**Caenorhabditis elegans Microtubule End Binding Protein (ebp-1)**

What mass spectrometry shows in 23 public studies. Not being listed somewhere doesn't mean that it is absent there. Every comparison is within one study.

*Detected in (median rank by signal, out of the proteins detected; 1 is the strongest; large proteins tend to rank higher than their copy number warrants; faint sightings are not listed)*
- dauer larva; rank 770 of 3100 (1 study)
- embryo; rank 740 of 1900 (1 study)
- whole organism; rank 1200 of 4100 (6 studies, 730 to 2000)
- whole animal; rank 1500 of 4700 (4 studies, 990 to 1800)
- young adult; rank 1600 of 5200 (2 studies, 1100 to 2000)
- larva; rank 1300 of 3300 (1 study)
- whole body; rank 1900 of 5100 (5 studies, 720 to 2700)
- adult worm; rank 1200 of 1900 (1 study)
- intestine; rank 1500 of 2200 (1 study)

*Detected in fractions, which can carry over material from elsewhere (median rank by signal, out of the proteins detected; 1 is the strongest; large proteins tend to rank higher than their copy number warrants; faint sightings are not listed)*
- whole-animal lysate, insoluble fraction; rank 560 of 2700 (1 study)
- whole-animal lysate, soluble fraction; rank 880 of 4000 (1 study)

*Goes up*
- adult day 10 vs adult day 1, in single whole adult Caenorhabditis elegans worms: 1.8x (n=10)
- adult day 5 vs adult day 1, in single whole adult Caenorhabditis elegans worms: 1.6x (n=11)
- ufd-3 mutant vs wild type, in whole Caenorhabditis elegans worms: 1.6x (n=3)
- day 5 vs day 1 of adulthood, wild type, in whole adult C. elegans worms: 1.7x (n=4)
- day 15 vs day 1 of adulthood, wild type, in whole adult C. elegans worms: 2.4x (n=4)
- adult day 12 vs adult day 2, both control RNAi, in whole adult Caenorhabditis elegans worms fed E. coli HT115: 1.7x (n=5)

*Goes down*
- L3 larvae (exiting dauer) vs dauer larvae, in whole daf-2(e1370) mutant Caenorhabditis elegans larvae: 3.3x (n=3)
- added Sip1 vs no added chaperone, in insoluble fraction of lysate from non-synchronized hsp-17 deletion Caenorhabditis elegans heated at 37 °C: 2x (n=4)

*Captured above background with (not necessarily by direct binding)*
- UFD-3 TurboID pull-down vs no TurboID control, in streptavidin pull-downs from Caenorhabditis elegans worms: 12x (n=3)
- TurboID::PRG-1 pull-down vs TurboID::PIE-1 3'UTR control, in TurboID proximity-labelling pull-downs from adult Caenorhabditis elegans: 5.1x (n=3)
- TurboID::NPP-14 pull-down vs TurboID::PIE-1 3'UTR control, in TurboID proximity-labelling pull-downs from adult Caenorhabditis elegans: 4x (n=3)

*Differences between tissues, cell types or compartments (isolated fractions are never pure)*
- gonad vs intestine, single-worm tissue, in Caenorhabditis elegans: 8.6x lower (n=6)
- gonad vs intestine, tissue pooled from five worms, in Caenorhabditis elegans: 4.6x lower (n=4)